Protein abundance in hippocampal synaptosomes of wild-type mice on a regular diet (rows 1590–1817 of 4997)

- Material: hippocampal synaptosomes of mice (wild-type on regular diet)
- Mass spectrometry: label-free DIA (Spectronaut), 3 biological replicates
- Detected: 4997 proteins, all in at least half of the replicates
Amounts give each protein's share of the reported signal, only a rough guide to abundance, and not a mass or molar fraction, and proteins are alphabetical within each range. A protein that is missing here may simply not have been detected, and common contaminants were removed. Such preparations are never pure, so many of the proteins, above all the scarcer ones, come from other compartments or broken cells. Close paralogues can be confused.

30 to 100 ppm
gene,known_location
Abcd2,peroxisome
Abracl,
Acadm,mitochondrion
Acadsb,mitochondrion
Acot11,mitochondrion and cytoplasm
Acp6,mitochondrion
Actr10,cytoplasm and cytoskeleton
Adam11,presynaptic cell membrane and perikaryon
Adgra1,membrane
Adk,nucleus and cytoplasm
Agap1,cytoplasm
Agpat3,endoplasmic reticulum and nucleus
Aldh18a1,mitochondrion
Ap3s2,Golgi and cytoplasmic vesicle membrane
Arhgap21,Golgi and cell junction
Arhgap26,cell junction and focal adhesion
Arl15,
Arpc5,cytoplasm and cytoskeleton
Arpp21,cytoplasm
Atp6v0c,cytoplasmic vesicle and clathrin-coated vesicle membrane
Bag6,cytoplasm and cytosol
Bles03,
Blvra,cytoplasm and cytosol
Bola2,cytoplasm and nucleus
Braf,nucleus and cytoplasm
Brsk2,cytoplasm and cytoskeleton
Ca4,cell membrane
Cacng2,membrane and synapse
Camk1d,cytoplasm and nucleus
Camk4,cytoplasm and nucleus
Camsap3,cytoplasm and cytoskeleton
Capn5,
Capza1,cytoplasm and cytoskeleton
Cbr4,mitochondrion
Ccdc127,
Ccdc47,endoplasmic reticulum and rough endoplasmic reticulum membrane
Cd47,cell membrane
Cdh11,cell membrane
Chmp3,cytoplasm and cytosol
Chp1,nucleus and cytoplasm
Cisd3,mitochondrion
Clasp1,cytoplasm and cytoskeleton
Clec2l,membrane
Cmpk2,mitochondrion
Cntn4,cell membrane and secreted
Cox6a1,mitochondrion
Cse1l,cytoplasm and nucleus
Cul3,nucleus and Golgi
Cuta,
Cyth2,cell membrane and cytoplasm
Dag1,secreted and extracellular space
Dagla,cell membrane and cell projection
Dars1,cytoplasm
Dhrs7b,endoplasmic reticulum
Dip2b,cell projection and dendrite
Dnajb1,cytoplasm and nucleus
Dnajc5,cytoplasm and cytosol
Dtd1,nucleus and cytoplasm
Dync1i2,cytoplasm and cytoskeleton
Ehd4,early endosome membrane and recycling endosome membrane
Eif2s1,cytoplasm and stress granule
Eif5,cytoplasm
Eipr1,Golgi
Ephx2,cytoplasm and peroxisome
Exoc8,cytoplasm and perinuclear region
F8a1,cytoplasm and nucleus
Faah,endoplasmic reticulum and Golgi
Fam241b,membrane
Fgf12,nucleus
Fkbp1b,cytoplasm and sarcoplasmic reticulum
Fkbp8,mitochondrion
Fyn,cytoplasm and nucleus
Gabbr1,cell membrane and postsynaptic cell membrane
Gabra3,postsynaptic cell membrane and cell membrane
Gabrb3,postsynaptic cell membrane and cell membrane
Gatd1,secreted and early endosome
Gfer,mitochondrion
Gfra2,cell membrane
Gns,lysosome
Gpc1,cell membrane and endosome
Gps1,cytoplasm and nucleus
Gramd1a,endoplasmic reticulum and cell membrane
Gsn,cytoplasm and cytoskeleton
Gss,
Gsta1,
Gtpbp1,cytoplasm
Gucy1b1,cytoplasm
Guk1,photoreceptor inner segment and cytoplasm
Hapln2,secreted and extracellular space
Hint3,cytoplasm and nucleus
Hnrnpk,cytoplasm and nucleus
Homer2,cytoplasm and cell membrane
Ift22,cell projection and cilium
Impact,cytoplasm
Inpp5f,membrane and clathrin-coated pit
Itgb8,cell membrane
Itpka,cytoplasm and cytoskeleton
Katnal1,cytoplasm and cytoskeleton
Kcnb1,cell membrane and perikaryon
Kiaa1671,
L2hgdh,mitochondrion
Lactb,mitochondrion
Lamp1,lysosome and endosome membrane
Lrrc47,
Lrrtm4,cell membrane and postsynaptic cell membrane
Lypla2,cytoplasm
Lyplal1,cytoplasm and cytosol
Lysmd1,
Magi3,cell membrane and cell junction
Mat2b,
Mccc2,mitochondrion
Mdp1,
Micall2,cell membrane and cell junction
Mogs,endoplasmic reticulum
Mpc1,mitochondrion
Mrpl11,mitochondrion
Mrps23,mitochondrion
Msrb2,mitochondrion
Myg1,nucleus and nucleoplasm
Myh14,
Nck1,cytoplasm and endoplasmic reticulum
Ndufab1,mitochondrion
Ndufaf4,mitochondrion and membrane
Nebl,cytoplasm
Nipsnap3b,cytoplasm and cytosol
Nisch,cell membrane and cytoplasm
Nln,mitochondrion and cytoplasm
Npy,secreted and cytoplasmic vesicle
Nrp2,membrane
Nudt2,
Oga,cytoplasm and nucleus
Olfm2,secreted and synapse
Oplah,cytoplasm and cytosol
Pak2,cytoplasm and nucleus
Pdk1,mitochondrion
Pfdn1,
Pfdn6,
Picalm,cell membrane and membrane
Plekha6,
Plxnc1,membrane
Pmm2,cytoplasm
Pnpo,
Pnpt1,cytoplasm and mitochondrion
Poldip2,mitochondrion and nucleus
Ppa2,mitochondrion
Ppp1r2,
Ppp5c,nucleus and cytoplasm
Ppt1,lysosome and secreted
Prickle2,nucleus
Prkcd,cytoplasm and perinuclear region
Prpsap2,
Prune2,cytoplasm
Psd,cell membrane and cell projection
Psma2,cytoplasm and nucleus
Psmb4,cytoplasm and nucleus
Psmb5,cytoplasm and nucleus
Ptprj,cell membrane and cell projection
Pycr2,cytoplasm and mitochondrion
Rab24,cytoplasm and cytosol
Rab33a,cell membrane
Rab3gap2,cytoplasm and endoplasmic reticulum
Rab8b,cell membrane and cytoplasmic vesicle
Rabep1,cytoplasm and early endosome
Rabif,
Relch,recycling endosome and Golgi
Rgs12,nucleus and cytoplasm
Rgs7bp,nucleus and cytoplasm
Rnf141,membrane
Rnf214,
Rp2,cell membrane and cell projection
Rpl13a,cytoplasm
Rpl31,cytoplasm
Rpl35,cytoplasm
Rplp2,
Rps16,cytoplasm and nucleus
Rpusd3,mitochondrion
Rras2,cell membrane and Golgi
Rtn4rl2,cell membrane and membrane raft
S100b,cytoplasm and nucleus
Sarm1,cytoplasm and cell projection
Scarb2,lysosome
Sez6l2,cell membrane and endoplasmic reticulum
Sh3kbp1,cytoplasm and cytoskeleton
Sh3rf1,cytoplasm and perinuclear region
Shisa6,postsynaptic density membrane
Shmt2,mitochondrion and cytoplasm
Sik3,cytoplasm
Slc24a4,cell membrane and cytoplasm
Slc25a23,mitochondrion
Slc27a1,cell membrane and mitochondrion
Slc27a4,endoplasmic reticulum
Snx5,endosome and early endosome
Snx6,early endosome membrane and cytoplasmic vesicle
Sord,mitochondrion and cell projection
Specc1,nucleus and membrane
Spg7,mitochondrion
Srgap3,
Ssbp1,mitochondrion
Sult4a1,cytoplasm
Supv3l1,nucleus and mitochondrion
Syt3,cell membrane and cytoplasmic vesicle
Tanc2,cell projection and dendritic spine
Tecr,endoplasmic reticulum
Tenm4,cell membrane and cell projection
Tf,secreted
Thop1,cytoplasm
Timm29,mitochondrion
Timm8b,mitochondrion
Tmx4,nucleus and endoplasmic reticulum
Tpd52l2,
Tpm4,cytoplasm and cytoskeleton
Tpp2,cytoplasm and nucleus
Trappc5,Golgi and endoplasmic reticulum
Trim2,cytoplasm
Trpv2,cell membrane and cytoplasm
Tsfm,mitochondrion
Tsg101,cytoplasm and early endosome membrane
Txnrd2,mitochondrion
Ube2o,cytoplasm and nucleus
Ufc1,
Uqcc2,mitochondrion
Vps25,cytoplasm and endosome membrane
Vps36,cytoplasm and endosome
Wars1,cytoplasm
Wfs1,endoplasmic reticulum and cytoplasmic vesicle
Wnk2,cytoplasm and cell membrane
Xkr4,cell membrane
Yjefn3,